== Mus musculus Excitatory amino acid transporter 3 (Slc1a1) ==

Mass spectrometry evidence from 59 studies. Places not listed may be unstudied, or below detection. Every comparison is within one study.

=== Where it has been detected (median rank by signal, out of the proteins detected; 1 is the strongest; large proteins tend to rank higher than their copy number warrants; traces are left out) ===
- sperm: #1300 of 4200 (1 study)
- primary neurons: #2300 of 9200 (1 study)
- urine: #1200 of 2000 (1 study)
- brain endothelial cells: #2400 of 5500 (1 study)
- mixed forebrain culture: #1900 of 3300 (1 study)
- kidney tubules: #2600 of 6100 (2 studies, 2000 to 3300)
- hippocampal neurons: #3200 of 8000 (1 study)
- blastocyst: #2300 of 4200 (1 study)
- hippocampus: #2900 of 6600 (11 studies, middle half 2500 to 4300)
- kidney: #2900 of 6000 (13 studies, middle half 2500 to 3800)
- dentate gyrus: #2700 of 4700 (1 study)
- retina: #3600 of 6800 (2 studies, 3400 to 3700)
- cortical neurons: #3700 of 6900 (3 studies, 3200 to 4000)
- brain: #3400 of 6000 (15 studies, middle half 2600 to 4300)
- cortex: #4200 of 6700 (1 study)
- prefrontal cortex: #4500 of 6400 (1 study)
- cerebral cortex: #4600 of 6800 (4 studies, 3100 to 4700)
- thalamus: #5500 of 8800 (1 study)

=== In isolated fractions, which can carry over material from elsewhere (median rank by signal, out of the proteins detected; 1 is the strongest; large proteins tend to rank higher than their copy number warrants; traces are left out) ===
- retina, membranes: #250 of 1100 (1 study)
- kidney, integral membranes: #390 of 1700 (1 study)
- brain, extracellular vesicles: #1100 of 3700 (1 study)
- hippocampus, synaptosomes: #2300 of 8100 (1 study)

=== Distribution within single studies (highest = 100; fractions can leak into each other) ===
- kidney 100, brain 31, liver 15
- kidney 100, brain 34, liver 14

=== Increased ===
- blastocyst vs full-grown oocyte [blastocysts from C57BL/6J female x PWK/PhJ male mice, cultured in vitro from 8-cell embryos vs full-grown oocytes of C57BL/6J female mice]: quantified only in Blastocyst (n=2)
- wild-type C. rodentium-attached cells (6 dpi) vs uninfected [EpCAM+ colonic epithelial cells sorted from distal colon of C57BL/6 mice]: 1.8-fold (n=3)
- CRM12 C. rodentium-attached cells (6 dpi) vs uninfected [EpCAM+ colonic epithelial cells sorted from distal colon of C57BL/6 mice]: 1.9-fold (n=3)
- 4 weeks vs 1 week of age [kidney of C57BL/6J mice]: 3.2-fold (n=10)
- hepatocyte-specific Atg7 knockout vs control [cytoplasmic fraction of livers from 3-month-old C57BL/6 mice]: 14-fold
- hepatocyte Atg7 knockout with p62 S351A vs control [cytoplasmic fraction of livers from 3-month-old C57BL/6 mice]: 13-fold
- hepatocyte Atg7 knockout with p62 T352A vs control [cytoplasmic fraction of livers from 3-month-old C57BL/6 mice]: 6-fold

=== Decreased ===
- C. rodentium-attached vs non-attached cells, wild-type infection at 6 dpi [EpCAM+ colonic epithelial cells sorted from distal colon of C57BL/6 mice]: 1.4-fold (n=3)

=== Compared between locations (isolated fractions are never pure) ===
- cerebellum vs hippocampus, males [Mus musculus synaptic membranes]: 4.3-fold lower (n=4)
- kidney vs brain [Mus musculus]: 3.1-fold higher (n=2)
- kidney vs brain [Mus musculus]: 2.9-fold higher (n=2)